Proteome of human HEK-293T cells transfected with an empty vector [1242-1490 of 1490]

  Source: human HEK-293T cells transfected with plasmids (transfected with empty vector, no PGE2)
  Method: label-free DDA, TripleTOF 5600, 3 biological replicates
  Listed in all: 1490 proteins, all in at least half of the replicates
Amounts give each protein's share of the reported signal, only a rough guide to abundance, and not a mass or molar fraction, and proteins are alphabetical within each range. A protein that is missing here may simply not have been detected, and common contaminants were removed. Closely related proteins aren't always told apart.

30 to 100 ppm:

| Gene | Protein |
| --- | --- |
| ADI1 | Acireductone dioxygenase |
| BAZ1B | Tyrosine-protein kinase BAZ1B |
| CDC73 | Parafibromin |
| CHMP2B | Charged multivesicular body protein 2b |
| CKAP5 | Cytoskeleton-associated protein 5 |
| CSTF3 | Cleavage stimulation factor subunit 3 |
| CUL3 | Cullin-3 |
| CZIB | CXXC motif containing zinc binding protein |
| DAP3 | Small ribosomal subunit protein mS29 |
| DCXR | L-xylulose reductase |
| DDX23 | Probable ATP-dependent RNA helicase DDX23 |
| DDX50 | ATP-dependent RNA helicase DDX50 |
| DNAJA3 | DnaJ homolog subfamily A member 3, mitochondrial |
| DRG2 | Developmentally-regulated GTP-binding protein 2 |
| EMD | Emerin |
| EXOSC10 | Exosome complex component 10 |
| EXOSC5 | Exosome complex component RRP46 |
| FMR1 | Fragile X messenger ribonucleoprotein 1 |
| GABARAPL2 | Gamma-aminobutyric acid receptor-associated protein-like 2 |
| GET3 | ATPase GET3 |
| GLRX5 | Glutaredoxin-related protein 5, mitochondrial |
| GLS | Glutaminase kidney isoform, mitochondrial |
| GNS | N-acetylglucosamine-6-sulfatase |
| GTF2F1 | General transcription factor IIF subunit 1 |
| LSM5 | U6 snRNA-associated Sm-like protein LSm5 |
| LSM6 | U6 snRNA-associated Sm-like protein LSm6 |
| MACROH2A2 | Core histone macro-H2A.2 |
| MOB1A/MOB1B | MOB kinase activator 1A |
| MRPL43 | Large ribosomal subunit protein mL43 |
| MRPS27 | Small ribosomal subunit protein mS27 |
| NAXE | NAD(P)H-hydrate epimerase |
| NCOA5 | Nuclear receptor coactivator 5 |
| NDUFB4 | NADH dehydrogenase [ubiquinone] 1 beta subcomplex subunit 4 |
| NDUFS5 | NADH dehydrogenase [ubiquinone] iron-sulfur protein 5 |
| NDUFS7 | NADH dehydrogenase [ubiquinone] iron-sulfur protein 7, mitochondrial |
| NUP37 | Nucleoporin Nup37 |
| P3H1 | Prolyl 3-hydroxylase 1 |
| P4HA1 | Prolyl 4-hydroxylase subunit alpha-1 |
| PDCD10 | Programmed cell death protein 10 |
| PLAA | Phospholipase A-2-activating protein |
| PMPCA | Mitochondrial-processing peptidase subunit alpha |
| POLR1C | DNA-directed RNA polymerases I and III subunit RPAC1 |
| PPME1 | Protein phosphatase methylesterase 1 |
| PPT1 | Palmitoyl-protein thioesterase 1 |
| PTRH2 | Peptidyl-tRNA hydrolase 2, mitochondrial |
| QKI | KH domain-containing RNA-binding protein QKI |
| RAB5C/RAB5B/RAB5A | Ras-related protein Rab-5C |
| RALA/RALB | Ras-related protein Ral-A |
| RBX1 | E3 ubiquitin-protein ligase RBX1 |
| RPL22L1 | Ribosomal protein eL22-like |
| SCAF4 | SR-related and CTD-associated factor 4 |
| SLC25A10 | Mitochondrial dicarboxylate carrier |
| SNAP29 | Synaptosomal-associated protein 29 |
| SUPT6H | Transcription elongation factor SPT6 |
| SURF4 | Surfeit locus protein 4 |
| TIMM9 | Mitochondrial import inner membrane translocase subunit Tim9 |
| TIPRL | TIP41-like protein |
| TMA16 | Translation machinery-associated protein 16 |
| TMA7 | Translation machinery-associated protein 7 |
| TMSB4X | Thymosin beta-4 |
| TOMM20 | Mitochondrial import receptor subunit TOM20 homolog |
| TWF1 | Twinfilin-1 |
| TXN2 | Thioredoxin, mitochondrial |
| UBA6 | Ubiquitin-like modifier-activating enzyme 6 |
| UBE2A | Ubiquitin-conjugating enzyme E2 A |
| USP10 | Ubiquitin carboxyl-terminal hydrolase 10 |
| UTP15 | U3 small nucleolar RNA-associated protein 15 homolog |
| WBP11 | WW domain-binding protein 11 |
| WBP2 | WW domain-binding protein 2 |

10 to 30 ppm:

| Gene | Name |
| --- | --- |
| AAAS | Aladin |
| ACAD9 | Complex I assembly factor ACAD9, mitochondrial |
| AKAP12 | A-kinase anchor protein 12 |
| APEH | Acylamino-acid-releasing enzyme |
| ARPC5L | Actin-related protein 2/3 complex subunit 5-like protein |
| ATP5MG | ATP synthase F(0) complex subunit g, mitochondrial |
| BID | BH3-interacting domain death agonist |
| CALD1 | Caldesmon |
| CCDC43 | Coiled-coil domain-containing protein 43 |
| CDK5 | Cyclin-dependent kinase 5 |
| CFDP1 | Craniofacial development protein 1 |
| CHAF1B | Chromatin assembly factor 1 subunit B |
| CHD1 | Chromodomain-helicase-DNA-binding protein 1 |
| CHMP1A | Charged multivesicular body protein 1a |
| CNDP2 | Cytosolic non-specific dipeptidase |
| COA3 | Cytochrome c oxidase assembly factor 3 homolog, mitochondrial |
| COA4 | Cytochrome c oxidase assembly factor 4 homolog, mitochondrial |
| COA6 | Cytochrome c oxidase assembly factor 6 homolog |
| COIL | Coilin |
| COLGALT1 | Procollagen galactosyltransferase 1 |
| COPG2 | Coatomer subunit gamma-2 |
| COPZ1 | Coatomer subunit zeta-1 |
| CPNE1 | Copine-1 |
| CRABP2 | Cellular retinoic acid-binding protein 2 |
| CRNKL1 | Crooked neck-like protein 1 |
| CSNK2A2 | Casein kinase II subunit alpha' |
| CSRP2 | Cysteine and glycine-rich protein 2 |
| CTBP2 | C-terminal-binding protein 2 |
| CTH | Cystathionine gamma-lyase |
| CTNNA1 | Catenin alpha-1 |
| CYFIP1/CYFIP2 | Cytoplasmic FMR1-interacting protein 1 |
| DDX47 | Probable ATP-dependent RNA helicase DDX47 |
| DDX56 | Probable ATP-dependent RNA helicase DDX56 |
| DIAPH1 | Protein diaphanous homolog 1 |
| DNAJB6 | DnaJ homolog subfamily B member 6 |
| DPH5 | Diphthine methyl ester synthase |
| ECHDC1 | Ethylmalonyl-CoA decarboxylase |
| EDC3 | Enhancer of mRNA-decapping protein 3 |
| EFHD2 | EF-hand domain-containing protein D2 |
| EHD4 | EH domain-containing protein 4 |
| EIF2AK2 | Interferon-induced, double-stranded RNA-activated protein kinase |
| EIF2D | Eukaryotic translation initiation factor 2D |
| ELAC2 | Zinc phosphodiesterase ELAC protein 2 |
| EMC8 | ER membrane protein complex subunit 8 |
| EMG1 | Ribosomal RNA small subunit methyltransferase NEP1 |
| ESYT1 | Extended synaptotagmin-1 |
| FKBP2 | Peptidyl-prolyl cis-trans isomerase FKBP2 |
| FNTA | Protein farnesyltransferase/geranylgeranyltransferase type-1 subunit alpha |
| FTO | Alpha-ketoglutarate-dependent dioxygenase FTO |
| FXR2 | RNA-binding protein FXR2 |
| GAPVD1 | GTPase-activating protein and VPS9 domain-containing protein 1 |
| GGCT | Gamma-glutamylcyclotransferase |
| GINS3 | DNA replication complex GINS protein PSF3 |
| GMPR2 | GMP reductase 2 |
| GNPNAT1 | Glucosamine 6-phosphate N-acetyltransferase |
| GTF3C4 | General transcription factor 3C polypeptide 4 |
| GTPBP1 | GTP-binding protein 1 |
| HDHD5 | Haloacid dehalogenase-like hydrolase domain-containing 5 |
| HEXB | Beta-hexosaminidase subunit beta |
| HIBCH | 3-hydroxyisobutyryl-CoA hydrolase, mitochondrial |
| HIGD2A | HIG1 domain family member 2A, mitochondrial |
| HM13 | Signal peptide peptidase |
| HMBS | Porphobilinogen deaminase |
| HMGN1 | Non-histone chromosomal protein HMG-14 |
| HYPK | Huntingtin-interacting protein K |
| IDI1 | Isopentenyl-diphosphate Delta-isomerase 1 |
| IFT27 | Intraflagellar transport protein 27 homolog |
| IMPA1 | Inositol monophosphatase 1 |
| ISOC1 | Isochorismatase domain-containing protein 1 |
| KIF4A/KIF4B | Chromosome-associated kinesin KIF4A |
| KIFBP | KIF-binding protein |
| KRR1 | KRR1 small subunit processome component homolog |
| LARP4 | La-related protein 4 |
| LMAN2 | Vesicular integral-membrane protein VIP36 |
| LYAR | Cell growth-regulating nucleolar protein |
| LYPLA1 | Acyl-protein thioesterase 1 |
| MAZ | Myc-associated zinc finger protein |
| MBD3 | Methyl-CpG-binding domain protein 3 |
| MCCC2 | Methylcrotonoyl-CoA carboxylase beta chain, mitochondrial |
| MDC1 | Mediator of DNA damage checkpoint protein 1 |
| MESD | LRP chaperone MESD |
| MRPL1 | Large ribosomal subunit protein uL1m |
| MRPL13 | Large ribosomal subunit protein uL13m |
| MRPL19 | Large ribosomal subunit protein bL19m |
| MRPL39 | Large ribosomal subunit protein mL39 |
| MRPL4 | Large ribosomal subunit protein uL4m |
| MRPL40 | Large ribosomal subunit protein mL40 |
| MRPL41 | Large ribosomal subunit protein mL41 |
| MRPL46 | Large ribosomal subunit protein mL46 |
| MRPS17 | Small ribosomal subunit protein uS17m |
| MRPS18B | Small ribosomal subunit protein mS40 |
| MRPS22 | Small ribosomal subunit protein mS22 |
| MRPS31 | Small ribosomal subunit protein mS31 |
| MRPS34 | Small ribosomal subunit protein mS34 |
| MRPS35 | Small ribosomal subunit protein mS35 |
| MTDH | Protein LYRIC |
| NCAPG | Condensin complex subunit 3 |
| NDUFA10 | NADH dehydrogenase [ubiquinone] 1 alpha subcomplex subunit 10, mitochondrial |
| NDUFB9 | NADH dehydrogenase [ubiquinone] 1 beta subcomplex subunit 9 |
| NGDN | Neuroguidin |
| NKRF | NF-kappa-B-repressing factor |
| NOSIP | Nitric oxide synthase-interacting protein |
| NPLOC4 | Nuclear protein localization protein 4 homolog |
| NUDCD2 | NudC domain-containing protein 2 |
| NUP133 | Nuclear pore complex protein Nup133 |
| NUP43 | Nucleoporin Nup43 |
| NUP98 | Nuclear pore complex protein Nup98-Nup96 |
| NXF1 | Nuclear RNA export factor 1 |
| OSTF1 | Osteoclast-stimulating factor 1 |
| PDXK | Pyridoxal kinase |
| PFKM | ATP-dependent 6-phosphofructokinase, muscle type |
| PFKP | ATP-dependent 6-phosphofructokinase, platelet type |
| PGM2 | Phosphopentomutase |
| PGRMC2 | Membrane-associated progesterone receptor component 2 |
| PITHD1 | PITH domain-containing protein 1 |
| POLDIP2 | Polymerase delta-interacting protein 2 |
| POLE3 | DNA polymerase epsilon subunit 3 |
| POLR2B | DNA-directed RNA polymerase II subunit RPB2 |
| POLR2E | DNA-directed RNA polymerases I, II, and III subunit RPABC1 |
| PPAN | Suppressor of SWI4 1 homolog |
| PPM1F | Protein phosphatase 1F |
| PPP2R5D | Serine/threonine-protein phosphatase 2A 56 kDa regulatory subunit delta isoform |
| PPP3CB/PPP3CA/PPP3CC | Serine/threonine-protein phosphatase 2B catalytic subunit beta isoform |
| PPP4R2 | Serine/threonine-protein phosphatase 4 regulatory subunit 2 |
| PPP6C | Serine/threonine-protein phosphatase 6 catalytic subunit |
| PREP | Prolyl endopeptidase |
| PRRC2C | Protein PRRC2C |
| PSMG1 | Proteasome assembly chaperone 1 |
| PTRHD1 | Putative peptidyl-tRNA hydrolase PTRHD1 |
| PYCR1 | Pyrroline-5-carboxylate reductase 1, mitochondrial |
| RAB7A | Ras-related protein Rab-7a |
| RAD50 | DNA repair protein RAD50 |
| RBM10 | RNA-binding protein 10 |
| RBM15 | RNA-binding protein 15 |
| RBM28 | RNA-binding protein 28 |
| REXO2 | Oligoribonuclease, mitochondrial |
| RFC1 | Replication factor C subunit 1 |
| RFC2 | Replication factor C subunit 2 |
| RFC5 | Replication factor C subunit 5 |
| ROCK2 | Rho-associated protein kinase 2 |
| RRBP1 | Ribosome-binding protein 1 |
| RSU1 | Ras suppressor protein 1 |
| RTN4 | Reticulon-4 |
| SAMM50 | Sorting and assembly machinery component 50 homolog |
| SART1 | U4/U6.U5 tri-snRNP-associated protein 1 |
| SART3 | Spliceosome associated factor 3, U4/U6 recycling protein |
| SEPHS1 | Selenide, water dikinase 1 |
| SH3BGRL3 | SH3 domain-binding glutamic acid-rich-like protein 3 |
| SKIC8 | Superkiller complex protein 8 |
| SLC4A1AP | Kanadaptin |
| SLK | STE20-like serine/threonine-protein kinase |
| SMN1 | Survival motor neuron protein |
| SMNDC1 | Survival of motor neuron-related-splicing factor 30 |
| SNAP23 | Synaptosomal-associated protein 23 |
| TECR | Very-long-chain enoyl-CoA reductase |
| TIMM50 | Mitochondrial import inner membrane translocase subunit TIM50 |
| TNPO3 | Transportin-3 |
| TP53RK | EKC/KEOPS complex subunit TP53RK |
| TRMT1 | tRNA (guanine(26)-N(2))-dimethyltransferase |
| TRUB1 | Pseudouridylate synthase TRUB1 |
| TSR2 | Pre-rRNA-processing protein TSR2 homolog |
| TXLNG | Gamma-taxilin |
| UBA3 | NEDD8-activating enzyme E1 catalytic subunit |
| UBL5 | Ubiquitin-like protein 5 |
| UCK2 | Uridine-cytidine kinase 2 |
| UFD1 | Ubiquitin recognition factor in ER-associated degradation protein 1 |
| UHRF1 | E3 ubiquitin-protein ligase UHRF1 |
| UPF3B | Regulator of nonsense transcripts 3B |
| USP39 | Ubiquitin carboxyl-terminal hydrolase 39 |
| WDR26 | WD repeat-containing protein 26 |
| WDR43 | WD repeat-containing protein 43 |
| WDR75 | WD repeat-containing protein 75 |
| WDR82 | WD repeat-containing protein 82 |
| XPNPEP1 | Xaa-Pro aminopeptidase 1 |
| XPO5 | Exportin-5 |
| YBX3 | Y-box-binding protein 3 |

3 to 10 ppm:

| Gene | Protein name |
| --- | --- |
| CWF19L1 | CWF19-like protein 1 |
| RAB3GAP2 | Rab3 GTPase-activating protein non-catalytic subunit |
| TIA1 | Cytotoxic granule associated RNA binding protein TIA1 |
| UBE2Z | Ubiquitin-conjugating enzyme E2 Z |